**TRIM28 Tripartite motif containing 28 in Equus caballus**

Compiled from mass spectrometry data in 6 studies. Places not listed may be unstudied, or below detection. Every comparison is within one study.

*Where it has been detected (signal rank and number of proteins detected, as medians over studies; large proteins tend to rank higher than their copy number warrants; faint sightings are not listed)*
superficial digital flexor tendon; rank 540 of 4600 (1 study)
deep digital flexor tendon; rank 600 of 3900 (1 study)
common digital extensor tendon; rank 600 of 3800 (1 study)
yolk sac fluid; rank 250 of 660 (1 study)
articular cartilage; rank 770 of 3000 (1 study)
endometrium; rank 830 of 2000 (1 study)
right atrium; rank 1700 of 4800 (1 study)
left atrium; rank 1800 of 4500 (1 study)
right ventricle; rank 1900 of 4600 (1 study)
left ventricle; rank 1900 of 4500 (1 study)
myofibroblasts; rank 2200 of 3200 (1 study)